== Macrod1 (ADP-ribose glycohydrolase MACROD1), Rattus norvegicus ==

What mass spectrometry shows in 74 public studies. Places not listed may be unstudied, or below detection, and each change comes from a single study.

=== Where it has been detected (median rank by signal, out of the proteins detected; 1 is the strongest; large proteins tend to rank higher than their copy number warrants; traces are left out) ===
left ventricle; rank 280 of 5400 (1 study)
right ventricle; rank 250 of 3200 (2 studies)
plantaris muscle; rank 160 of 1100 (1 study)
skeletal muscle; rank 270 of 2600 (2 studies, 210 to 340)
muscle; rank 220 of 1400 (1 study)
heart left ventricle; rank 360 of 3300 (5 studies, 340 to 2200)
gastrocnemius muscle; rank 140 of 400 (1 study)
right atrium; rank 580 of 5700 (1 study)
heart; rank 370 of 2100 (13 studies, middle half 270 to 540)
tibialis anterior muscle; rank 210 of 640 (1 study)
left atrium; rank 650 of 5600 (1 study)
kidney tubules; rank 840 of 5900 (1 study)
cerebrospinal fluid; rank 470 of 990 (1 study)
heart ventricle; rank 700 of 2100 (1 study)
glomerulus; rank 1300 of 6200 (1 study)
cochlea; rank 760 of 2000 (1 study)
INS-1E cells; rank 1800 of 10000 (1 study)
liver; rank 1100 of 3400 (11 studies, middle half 990 to 1200)
cardiomyocytes; rank 1200 of 4000 (3 studies, 770 to 3300)
ependymal cells; rank 660 of 1100 (1 study)
kidney; rank 1400 of 4000 (6 studies, 920 to 1500)
primary hepatocytes; rank 1100 of 2200 (1 study)
atrial cardiomyocytes; rank 1600 of 4400 (1 study)
spinal cord; rank 1900 of 5500 (4 studies, 1600 to 2000)
cerebral cortex; rank 1700 of 3900 (1 study)
trigeminal ganglion; rank 1900 of 4800 (1 study)
cerebellar white matter; rank 2100 of 4900 (1 study)
cerebellum molecular layer; rank 2200 of 5100 (1 study)
INS-1 cells; rank 2200 of 5000 (1 study)
medial prefrontal cortex; rank 2100 of 4500 (1 study)
lateral septum; rank 2000 of 3800 (1 study)
frontal cortex; rank 2500 of 5800 (2 studies, 2000 to 2900)
medial amygdala; rank 2200 of 4500 (1 study)
bone marrow mesenchymal stromal cells; rank 2900 of 7300 (1 study)
spermatids; rank 2200 of 4200 (1 study)
nucleus accumbens; rank 2600 of 5900 (2 studies, 2600 to 2700)
lung; rank 2500 of 5100 (3 studies, 1900 to 2900)
testis; rank 1900 of 2900 (3 studies, 1700 to 2500)
spermatocytes; rank 2400 of 4300 (1 study)
hippocampus; rank 2500 of 4800 (7 studies, 2000 to 3800)
brain; rank 2000 of 2800 (5 studies, 1400 to 3300)
PC12 cells; rank 2500 of 3900 (1 study)
cultured neuronal cells; rank 3200 of 6300 (1 study)
submandibular gland; rank 2800 of 4700 (1 study)
Sertoli cells; rank 2900 of 4400 (1 study)
neurointermediate lobe of pituitary; rank 3800 of 7300 (2 studies, 3000 to 4600)

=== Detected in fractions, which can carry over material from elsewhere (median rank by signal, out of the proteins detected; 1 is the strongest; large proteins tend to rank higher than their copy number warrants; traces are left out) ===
INS-1E cells, membranes; rank 960 of 9300 (1 study)

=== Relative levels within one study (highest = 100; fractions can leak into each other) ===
right ventricle 100, left ventricle 89, right atrium 26, left atrium 21
skeletal muscle 100, heart 74, liver 10, kidney 9, down to spleen 1
skeletal muscle 100, kidney 17, testis 7, lung 5
microvascular fragment spheroids 100, angiotumoroids 40, tumor cell spheroids 21
fractions of INS-1E cells: membranes 100, whole 53, nucleus 15, cytoplasm 4

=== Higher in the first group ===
angiotumoroids of primary rat breast tumor cells co-cultured with adipose-derived microvascular fragments in low-attachment culture vs spheroids of primary rat breast tumor cells grown in low-attachment culture | angiotumoroid (tumor cells plus microvascular fragments) vs tumor cell spheroid | 1.9-fold (n=4)

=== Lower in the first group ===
angiotumoroids of primary rat breast tumor cells co-cultured with adipose-derived microvascular fragments in low-attachment culture vs spheroids of rat adipose-derived microvascular fragments grown in low-attachment culture | angiotumoroid (tumor cells plus microvascular fragments) vs microvascular fragment spheroid | 2.5-fold (n=4)
heart tissue of rats | myocardial infarction vs sham operation, 15 days after operation | 2.5-fold (n=3)
heart tissue of rats | 15 days vs day of myocardial infarction, untreated | 1.9-fold (n=3)

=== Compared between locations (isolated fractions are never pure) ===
Rattus norvegicus INS-1E cells | cytoplasm vs total lysate | 17-fold lower (n=3)
Rattus norvegicus INS-1E cells | membrane fraction vs total lysate | 1.6-fold higher (n=3)
Rattus norvegicus INS-1E cells | nucleus vs total lysate | 3.9-fold lower (n=3)
Rattus norvegicus | kidney vs lung | 4.3-fold higher (n=8, technical repeats)
Rattus norvegicus | tubules vs glomeruli, after ex vivo perifusion | 2.3-fold higher (n=3)
heart tissue of rats | left atrium vs left ventricle | 4.1-fold lower (n=3)
Rattus norvegicus | liver vs brain | 3.5-fold higher (n=8, technical repeats)
Rattus norvegicus | lung vs kidney | 3.6-fold lower (n=4)
Rattus norvegicus | skeletal muscle vs liver, both fresh frozen | 11-fold higher (n=4)
heart tissue of rats | right atrium vs right ventricle | 3.8-fold lower (n=3)
Rattus norvegicus | leg muscle vs kidney | 6.3-fold higher (n=4)
Rattus norvegicus | testis vs liver, both fresh frozen | 2.9-fold lower (n=4)
Rattus norvegicus | testis vs kidney | 2.3-fold lower (n=4)
Rattus norvegicus | testis vs liver | 2.2-fold lower (n=3)